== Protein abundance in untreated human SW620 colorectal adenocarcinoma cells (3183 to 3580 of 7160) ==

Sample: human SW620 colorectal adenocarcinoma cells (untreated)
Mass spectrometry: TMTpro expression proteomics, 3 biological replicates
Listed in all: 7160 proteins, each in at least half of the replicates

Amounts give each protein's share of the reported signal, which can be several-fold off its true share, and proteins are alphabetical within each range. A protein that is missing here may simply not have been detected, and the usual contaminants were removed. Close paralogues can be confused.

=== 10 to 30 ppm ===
AARS2
ACTR5
ADGRG1
ADPRS
AKAP17A
AKT1S1
ALDH1A1
ALDH1A3
ALG5
AP1S2
AP2S1
ARF4
ARF6
ARFIP2
ARHGAP4
ARID4B
ARL1
ARMC8
ARMCX3
ARMT1
ATAD3B
ATL3
ATP1B1
ATP2C1
ATP6V0A1
AVEN
AVL9
BABAM1
BCAT2
BCL10
BCL9L
BICD2
BPNT2
BRCC3
BRI3BP
BUB1B
CANT1
CASC3
CASP4
CASP7
CAV1
CBLL1
CBS
CBX4
CCDC127
CCDC22
CCDC59
CCDC88A
CCNB2
CCNH
CD276
CDC27
CDC42BPB
CDCP1
CDK4
CDK5RAP2
CDK8
CENPH
CEP131
CERT1
CFAP20
CHURC1
CKS1B
CLPTM1
CNOT2
COA3
COLGALT2
COPZ1
COX7B
CPAP
CPSF4
CRELD2
CRTAP
CRYZL1
CSNK1A1
CTDP1
CUEDC2
CWF19L2
CYB5R1
CYP20A1
CYP51A1
DAB2IP
DAG1
DCAF16
DCUN1D1
DDB2
DDX51
DERPC
DHCR7
DHRS7
DIAPH2
DLGAP5
DMTN
DNAJA3
DPP7
DSC2
DUS1L
DUSP3
DYNLT3
EEPD1
EFNB2
ELOVL5
EMC10
EMC4
EPN1
EPS15
ERLEC1
ERMP1
ERVK3-1
EXOC3
EXOSC3
FAAH
FAH
FASTKD2
FASTKD5
FBXO22
FCF1
FKBP15
FMR1
FNTA
FTL
GCA
GGA3
GGPS1
GINS4
GMEB2
GMPPB
GNAT3
GOLM2
GOLT1B
GOSR2
GPATCH8
GPS2
GSK3A
GSK3B
GTF2E1
GTF3C3
H2BC5
H3Y2
HACD2
HARS2
HDAC9
HEATR3
HEATR5B
HECTD1
HECTD3
HINT3
HIRA
HMGA2
HOMER1
HPF1
HTRA1
ING3
INTS1
INTS4
ITPR3
KANK1
KCMF1
KEAP1
KIAA1671
KIAA1755
KIF20B
KNSTRN
KYAT1
LAMTOR3
LARP7
LCK
LEMD3
LGALS8
LMAN2L
LRCH1
LRRC57
LSM1
LSS
LZIC
MAN2A1
MAP1LC3B
MAP4K4
MAP7D2
MAPKAPK2
MARS2
MAX
MED12
MET
METTL13
MFN2
MGST1
MIA2
MIF4GD
MKRN2
MMTAG2
MOCS3
MPG
MRGBP
MRPL10
MRPL13
MRPL19
MRPL48
MRPL55
MRPS18B
MTCL2
MTM1
MTMR1
MTRR
MTSS2
MYH7B
MYO6
NARS2
NBN
NCOR1
NDC80
NDUFAF3
NDUFAF4
NDUFS4
NEK7
NELFCD
NEU1
NFYA
NOL12
NOL9
NOPCHAP1
NPEPL1
NRBF2
NUCB1
NUDT15
NUSAP1
NVL
OCLN
OCRL
ORC5
OTUD6B
OTULIN
OXSM
P4HA2
PAIP2
PCBD2
PCCB
PDE4D
PDLIM4
PDXP
PHF8
PHRF1
PLCB3
PLXNB2
PNISR
PNKP
POGLUT1
POLR1D
POLR2D
POLR2K
POLR2L
POLR3A
POM121C
POMP
POP4
POP7
POTEF
PPAN
PPIG
PPIL2
PPIP5K2
PPP1CC
PRAG1
PRKAB1
PRKCI
PRPF38A
PSAP
PSME4
PTS
PURA
QRICH1
RAB5IF
RABEP2
RABGGTA
RAD18
RAF1
RAI14
RAP1A
RBM19
RBM5
RBMS1
RCL1
RDH13
REXO4
RHOC
RIOK1
RIOX2
RMC1
RMND5A
RNF213
RNF214
RNF220
RNGTT
RNPEP
RPP40
RPS27L
RPUSD4
RRP7A
RUNX3
SCAF1
SCARB1
SEL1L
SENP1
SENP3
SEPTIN6
SFXN2
SH3BGRL2
SHKBP1
SKIC2
SLAIN2
SLC25A32
SLC27A4
SLMAP
SMAP2
SMYD3
SNF8
SNX15
SORL1
SOX11
SPATS2
SPC24
SPIN1
SPINDOC
SRFBP1
SSU72
STAM2
STARD7
STEAP1
STEEP1
STK10
STRA6
STRBP
STX12
STX4
STX5
SURF6
SUZ12
SVIP
SYNE1
SYNE2
SYNJ2BP
SYNRG
TACC2
TAF6
TAF9B
TAMM41
TARBP2
TBC1D22A
TBC1D5
TBCC
TDP2
TESC
TFB2M
TFDP1
TGM2
THEM4
TIMM29
TIMP1
TMEM126A
TMEM209
TMEM33
TPRKB
TRAPPC3
TRMT11
TRMT5
TRMT61B
TTC9C
TTI2
UACA
UBE2A
UBE2D2
UBE2R2
UBE3C
UBLCP1
UBR5
UFSP2
UIMC1
USP19
UTRN
VAMP7
VMP1
VPS33B
VPS53
WAC
WASHC3
WASHC4
WDFY1
WDR33
XRCC1
YEATS4
YES1
ZC2HC1A
ZCCHC3
ZGPAT
ZNF287
ZNF593
ZWILCH
ZZEF1